**Gallus gallus MRPL32, Uncharacterized protein**

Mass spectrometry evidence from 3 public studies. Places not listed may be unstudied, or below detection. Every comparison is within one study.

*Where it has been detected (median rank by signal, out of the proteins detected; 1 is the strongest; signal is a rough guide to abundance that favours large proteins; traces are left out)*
liver [rank 2300 of 5300 (1 study)]
DT40 cells [rank 3600 of 6100 (1 study)]

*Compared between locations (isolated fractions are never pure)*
Gallus gallus embryo cells | migrasomes (trypsin) vs cell body | 2.1x higher (n=2)